**Epha5 – Ephrin type-A receptor 5, Mus musculus**

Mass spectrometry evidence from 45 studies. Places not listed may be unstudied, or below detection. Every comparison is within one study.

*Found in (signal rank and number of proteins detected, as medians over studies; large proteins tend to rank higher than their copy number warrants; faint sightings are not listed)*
* nucleus accumbens | no. 1400 of 5400 (1 study)
* neocortex | no. 1700 of 5100 (1 study)
* embryonic cerebral cortex | no. 2000 of 6200 (2 studies, 1900 to 2200)
* cortical neurons (Mus musculus with West Nile virus) | no. 1900 of 4800 (1 study)
* cortical neurons | no. 2200 of 5500 (6 studies, 1400 to 3700)
* striatum | no. 2900 of 8300 (2 studies, 2600 to 3200)
* primary neurons | no. 3200 of 9200 (1 study)
* hippocampus | no. 3200 of 6600 (9 studies, middle half 2800 to 3700)
* dentate gyrus | no. 2700 of 4700 (1 study)
* spinal cord stem cell cultures | no. 3600 of 7700 (1 study)
* skeletal muscle | no. 3100 of 4600 (1 study)
* cerebral cortex | no. 3900 of 7100 (4 studies, 1700 to 4900)
* retina | no. 4100 of 7500 (2 studies)
* hippocampal neurons | no. 4200 of 8000 (1 study)
* brain | no. 4200 of 7600 (9 studies, middle half 3200 to 4900)
* embryo head | no. 4200 of 7400 (1 study)
* pluripotent stem cells | no. 4300 of 7000 (1 study)
* ML-1 cells | no. 4500 of 7100 (1 study)
* colon | no. 6000 of 8800 (1 study)

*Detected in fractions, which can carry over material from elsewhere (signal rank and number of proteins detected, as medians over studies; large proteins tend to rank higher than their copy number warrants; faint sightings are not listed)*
* neocortex, polysomes | no. 540 of 2000 (1 study)
* striatum, synaptosomes | no. 2100 of 7800 (1 study)

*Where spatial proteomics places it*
* plasma membrane | cortical neurons

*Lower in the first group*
* 4 weeks vs 1 week of age, in brain of C57BL/6J mice: 2.4x (n=9)
* Oat knockout vs heterozygous, in retina of Oat mutant mouse line: 4.6x (n=4)

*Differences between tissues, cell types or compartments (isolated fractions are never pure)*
* cranial vs spinal motor neurons, both untreated at 0 h, in Mus musculus: 2.5x higher (n=2)